Probable aminotransferase (PA0221) in Pseudomonas aeruginosa

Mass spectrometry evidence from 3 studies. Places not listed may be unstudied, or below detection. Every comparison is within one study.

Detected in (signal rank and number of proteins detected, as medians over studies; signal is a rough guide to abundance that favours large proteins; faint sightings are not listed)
cultured cells (Pseudomonas aeruginosa with Pseudomonas phage WCHPA-P1): #2100 of 3400 (1 study)
cultured cells: #2100 of 3300 (2 studies, 1900 to 2300)

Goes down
oxaborole-resistant mutant 7 vs wild type, in Pseudomonas aeruginosa cultured in LB medium to early stationary phase: quantified only in Wild type (n=4)
oxaborole-resistant mutant 10 vs wild type, in Pseudomonas aeruginosa cultured in LB medium to early stationary phase: quantified only in Wild type (n=4)
oxaborole-resistant mutant 11 vs wild type, in Pseudomonas aeruginosa cultured in LB medium to early stationary phase: quantified only in Wild type (n=4)